TCDM_07302, Mitochondrial ATP-dependent zinc metallopeptidase in Trypanosoma cruzi

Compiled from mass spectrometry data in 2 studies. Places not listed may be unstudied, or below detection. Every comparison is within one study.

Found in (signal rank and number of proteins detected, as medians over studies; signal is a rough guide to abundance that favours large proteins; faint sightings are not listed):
- cultured cells	#1100 of 3400 (2 studies, 920 to 1400)
- cultured cells (Trypanosoma cruzi with Rattus norvegicus)	#1500 of 3100 (1 study)

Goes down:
- Trypanosoma cruzi Sylvio X10 amastigotes purified from infected H9-C2 cardiomyocyte cultures vs Trypanosoma cruzi Sylvio X10 epimastigotes from axenic culture | amastigotes vs epimastigotes | 2.2× (n=4)
- Trypanosoma cruzi Sylvio X10 cell culture-derived trypomastigotes from infected H9-C2 cardiomyocyte cultures vs Trypanosoma cruzi Sylvio X10 epimastigotes from axenic culture | cell-derived trypomastigotes vs epimastigotes | 1.9× (n=4)